Homo sapiens ZNF775 (Zinc finger protein 775) [Q96BV0]

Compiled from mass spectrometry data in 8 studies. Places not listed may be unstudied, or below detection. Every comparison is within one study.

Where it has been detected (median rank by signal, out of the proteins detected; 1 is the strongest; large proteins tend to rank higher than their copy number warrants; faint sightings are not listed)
- embryonic stem cells | no. 6200 of 9000 (1 study)

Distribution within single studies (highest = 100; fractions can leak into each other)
- MOLT-3 cells 100, MOLT-4 cells 68, TANOUE cells 64, COG-LL-356h cells 59, down to MN-60 cells 26

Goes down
- embryoid bodies differentiated from human H9 embryonic stem cells vs human H9 embryonic stem cells; embryoid body differentiation vs undifferentiated stem cells: 1.5× (n=3)
- embryoid bodies differentiated from human HS980 embryonic stem cells vs human HS980 embryonic stem cells; embryoid body differentiation vs undifferentiated stem cells: 1.7× (n=3)
- human iPSC-derived cells carrying doxycycline-inducible NGN2, cultured feeder-free; day 7 of neuronal induction vs undifferentiated iPSCs: 1.7× (n=3)
- human iPSC-derived cells carrying doxycycline-inducible NGN2, cultured feeder-free; day 14 of neuronal induction vs undifferentiated iPSCs: 1.7× (n=3)
- human iPSC-derived endothelial cells vs human induced pluripotent stem cells; iPSC-derived endothelial cells (day 21) vs undifferentiated iPSCs: 4.3× (n=3)

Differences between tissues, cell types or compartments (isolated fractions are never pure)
- Homo sapiens CD4+ T cells; nucleus vs cytosol, resting cells: 1.8× higher (n=3)

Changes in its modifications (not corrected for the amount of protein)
- S531 phosphorylation (Q96BV0): human BL-2 Burkitt lymphoma cells; 30 min anti-IgM stimulation vs unstimulated, both with DMSO solvent: 1.6× lower (n=2)
- S531 phosphorylation (Q96BV0): human pluripotent stem cells differentiating into cerebral organoids; 8 days vs 0 min of differentiation: 1.5× lower (n=4)
- S71 phosphorylation (Q96BV0): human RPE-1 retinal pigment epithelial cells; DYRK1A(WT)-SFB overexpression vs parental: 2.3× lower (n=4)
- S71 phosphorylation (Q96BV0): human RPE-1 retinal pigment epithelial cells; kinase-dead DYRK1A(K188R)-SFB vs wild-type DYRK1A-SFB overexpression: 1.7× higher (n=4)
- S71 phosphorylation (Q96BV0): human pluripotent stem cells differentiating into cerebral organoids; 8 days vs 0 min of differentiation: 1.4× lower (n=4)